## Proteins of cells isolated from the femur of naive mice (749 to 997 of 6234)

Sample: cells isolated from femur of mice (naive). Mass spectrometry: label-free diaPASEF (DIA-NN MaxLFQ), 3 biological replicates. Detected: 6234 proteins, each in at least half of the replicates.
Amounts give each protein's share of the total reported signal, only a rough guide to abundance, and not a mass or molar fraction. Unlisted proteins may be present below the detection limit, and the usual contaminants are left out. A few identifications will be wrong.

749. Trmt112  0.02%
750. Ruvbl2  0.02%
751. Psmd2  0.02%
752. Psmc5  0.02%
753. Eif4g1  0.02%
754. Tardbp  0.02%
755. Rpl3  0.019%
756. Rpl9  0.019%
757. Rbm25  0.019%
758. Dync1h1  0.019%
759. Ethe1  0.019%
760. Kctd12  0.019%
761. Plcg1  0.019%
762. Fkbp2  0.019%
763. Chi3l1  0.019%
764. Acrbp  0.019%
765. Txndc17  0.019%
766. Hpcal1  0.019%
767. Elob  0.019%
768. Rbmxl1  0.019%
769. Eif3c  0.019%
770. Atp6v1e1  0.019%
771. Txndc5  0.019%
772. Pnpo  0.019%
773. Bzw1  0.019%
774. Grb2  0.019%
775. Hprt1  0.019%
776. Rpl23  0.019%
777. St13  0.019%
778. Psma2  0.019%
779. Clint1  0.019%
780. Ssrp1  0.019%
781. Nono  0.019%
782. Lama2  0.019%
783. Mapre1  0.019%
784. Phf5a  0.019%
785. Rnh1  0.019%
786. Ppp1r21  0.019%
787. Herc1  0.019%
788. Ddx21  0.019%
789. Fabp4  0.019%
790. R3hdm1  0.019%
791. Sars1  0.019%
792. Ssr4  0.019%
793. Lzic  0.019%
794. Sirpa  0.019%
795. Hadh  0.019%
796. Eif3e  0.019%
797. Shmt2  0.019%
798. Mylk  0.019%
799. Emd  0.019%
800. Srrt  0.019%
801. Snrpa1  0.019%
802. Rprd1b  0.019%
803. Dhx9  0.019%
804. Blvra  0.019%
805. Srsf6  0.018%
806. Psmc3  0.018%
807. Vrk1  0.018%
808. Cd47  0.018%
809. Sf3a3  0.018%
810. Gpd1l  0.018%
811. Rpl18  0.018%
812. Timm13  0.018%
813. Dcps  0.018%
814. Ppp2r1a  0.018%
815. Rab10  0.018%
816. Myh1  0.018%
817. Atp6v1b2  0.018%
818. Ly6c2  0.018%
819. Map2  0.018%
820. Pcbp2  0.018%
821. Lsm3  0.018%
822. Cpsf1  0.018%
823. Api5  0.018%
824. Vsir  0.018%
825. Cacybp  0.018%
826. Acp5  0.018%
827. Prpf19  0.018%
828. Por  0.018%
829. Pabpc4  0.018%
830. Pram1  0.018%
831. Pfdn2  0.018%
832. Uqcr10  0.018%
833. Rps16  0.018%
834. Syne1  0.018%
835. Dcp1a  0.018%
836. Itpa  0.018%
837. Pdhb  0.018%
838. Pdcd10  0.018%
839. Plin3  0.018%
840. Pabpc6  0.018%
841. Rps17  0.018%
842. Smc1a  0.018%
843. Dnmt1  0.018%
844. Fmnl1  0.018%
845. Akap11  0.018%
846. Esyt1  0.018%
847. Smc2  0.018%
848. Nolc1  0.018%
849. Psmb2  0.018%
850. Taf6l  0.018%
851. Npc2  0.018%
852. Cbr1  0.018%
853. Ptbp3  0.018%
854. Ddx17  0.018%
855. Vars1  0.017%
856. Igtp  0.017%
857. Ear6  0.017%
858. Taf1  0.017%
859. Psmd8  0.017%
860. Otub1  0.017%
861. Myl11  0.017%
862. Sh3kbp1  0.017%
863. Uap1l1  0.017%
864. Impdh2  0.017%
865. Adss2  0.017%
866. Mcpt8  0.017%
867. Ppp3r1  0.017%
868. Srsf11  0.017%
869. Smap1  0.017%
870. Rhoa  0.017%
871. Coro7  0.017%
872. Psma3  0.017%
873. Atp5po  0.017%
874. Pdlim1  0.017%
875. L3hypdh  0.017%
876. Fbln1  0.017%
877. Lamtor5  0.017%
878. Actl6a  0.017%
879. Dok3  0.017%
880. Adnp  0.017%
881. Mfhas1  0.017%
882. Uvrag  0.017%
883. Tcerg1  0.017%
884. Dync2h1  0.017%
885. Man2b1  0.017%
886. Echs1  0.017%
887. Kifc1  0.017%
888. Eps15l1  0.017%
889. Bag6  0.017%
890. Atf1/Creb1  0.017%
891. Snx3  0.017%
892. Tpr  0.017%
893. Adgre5  0.017%
894. Uba2  0.017%
895. Abcb9  0.017%
896. Ripor2  0.017%
897. Psmd6  0.017%
898. Adpgk  0.016%
899. Top1  0.016%
900. F13a1  0.016%
901. Mapk3  0.016%
902. Cox7c  0.016%
903. Rpl15  0.016%
904. Pzp  0.016%
905. Hmox1  0.016%
906. H1-1  0.016%
907. Rpl36a  0.016%
908. Psmd11  0.016%
909. Ppp1ca/Ppp1cb/Ppp1cc  0.016%
910. Cmpk2  0.016%
911. Rpl24  0.016%
912. Ndufs4  0.016%
913. Nsf  0.016%
914. Hp1bp3  0.016%
915. Akr1a1  0.016%
916. Palm  0.016%
917. Rpl7  0.016%
918. Apobr  0.016%
919. Itgb3  0.016%
920. Klhdc9  0.016%
921. Hbb-bh1  0.016%
922. Adk  0.016%
923. H2-Ab1  0.016%
924. Myh6/Myh7  0.016%
925. Pck2  0.016%
926. Tomm70  0.016%
927. Ccdc180  0.016%
928. Oxsr1  0.016%
929. Eif3h  0.016%
930. Tmed5  0.016%
931. Dnaja2  0.016%
932. Ppa1  0.016%
933. Alad  0.016%
934. Sub1  0.016%
935. Atp6v1g1  0.016%
936. Fcer1g  0.016%
937. Pnn  0.016%
938. Rpl14  0.016%
939. Stat1  0.016%
940. Ppm1g  0.016%
941. Nup50  0.016%
942. Emb  0.015%
943. Tubb4b/Tubb5/Tubb2a/…  0.015%
944. Map1lc3a/Map1lc3b  0.015%
945. Eif4a3  0.015%
946. Nars1  0.015%
947. Arhgef1  0.015%
948. Stim1  0.015%
949. Napsa  0.015%
950. Pgk2  0.015%
951. Sf3b3  0.015%
952. Sucla2  0.015%
953. Anp32e  0.015%
954. Btf3  0.015%
955. Selenbp1  0.015%
956. Itga2b  0.015%
957. Kif3b  0.015%
958. Rab14  0.015%
959. Arhgef6  0.015%
960. Add1  0.015%
961. Mical1  0.015%
962. Eprs1  0.015%
963. Was  0.015%
964. Rps27/Rps27l  0.015%
965. Vinac1  0.015%
966. Paics  0.015%
967. Safb  0.015%
968. Acat1  0.015%
969. Lyrm4  0.015%
970. Rab5c  0.015%
971. Bnc2  0.015%
972. Ak1  0.015%
973. Bnip3l  0.015%
974. Eif4h  0.015%
975. Skp1  0.015%
976. Msra  0.015%
977. Rsu1  0.015%
978. Smap2  0.015%
979. Ddb1  0.015%
980. Pard3  0.015%
981. Glod4  0.015%
982. Cmtm7  0.015%
983. Ces2e  0.015%
984. Asns  0.015%
985. Cse1l  0.015%
986. Ola1  0.015%
987. Aldh1a1  0.015%
988. Lsm6  0.015%
989. Flot1  0.015%
990. Hebp1  0.015%
991. Ubap2l  0.015%
992. Rpl21  0.015%
993. Wipf1  0.015%
994. Bid  0.015%
995. Nucb2  0.015%
996. Oat  0.015%
997. Pfas  0.015%